# Solanum lycopersicum Phosphoribulokinase (LOC101255322)

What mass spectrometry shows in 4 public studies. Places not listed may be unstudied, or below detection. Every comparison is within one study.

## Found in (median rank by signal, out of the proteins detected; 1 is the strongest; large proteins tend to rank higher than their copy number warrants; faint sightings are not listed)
• leaf  rank 53 of 2100 (1 study)
• stamen  rank 680 of 2100 (1 study)

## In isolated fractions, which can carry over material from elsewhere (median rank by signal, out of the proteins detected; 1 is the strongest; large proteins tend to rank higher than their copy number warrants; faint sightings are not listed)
• leaf, apoplast  rank 83 of 520 (1 study)
• phloem exudate  rank 270 of 1900 (1 study)